**Saccharomyces cerevisiae Transcription initiation factor TFIID subunit 13 (TAF13)**

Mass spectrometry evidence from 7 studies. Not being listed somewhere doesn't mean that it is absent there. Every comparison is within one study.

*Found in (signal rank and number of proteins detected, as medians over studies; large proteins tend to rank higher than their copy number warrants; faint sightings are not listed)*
cultured cells [rank 2200 of 4000 (6 studies, 1000 to 2700)]

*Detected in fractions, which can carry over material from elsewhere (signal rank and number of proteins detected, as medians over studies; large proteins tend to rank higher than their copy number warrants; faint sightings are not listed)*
cultured cells, chromatin [rank 760 of 4000 (1 study)]

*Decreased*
Zeocin vs untreated, in wild-type cells, in chromatin fraction of alpha-factor G1-arrested Saccharomyces cerevisiae cells: 3.3-fold (n=3)
Zeocin vs untreated, in nhp6a nhp6b double deletion cells, in whole-cell extract of alpha-factor G1-arrested Saccharomyces cerevisiae cells: 1.5-fold (n=3)